**CTHT_0028000 uracil phosphoribosyltransferase in Chaetomium thermophilum**

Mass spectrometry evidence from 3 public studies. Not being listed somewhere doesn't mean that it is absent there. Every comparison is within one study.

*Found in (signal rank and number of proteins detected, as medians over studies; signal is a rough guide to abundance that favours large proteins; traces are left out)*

- cultured cells  #660 of 5000 (1 study)
- mycelium  #2000 of 3700 (1 study)

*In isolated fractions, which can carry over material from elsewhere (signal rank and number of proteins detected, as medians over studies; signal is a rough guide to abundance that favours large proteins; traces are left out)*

- cultured cells, high-molecular-weight SEC fractions  #280 of 3000 (1 study)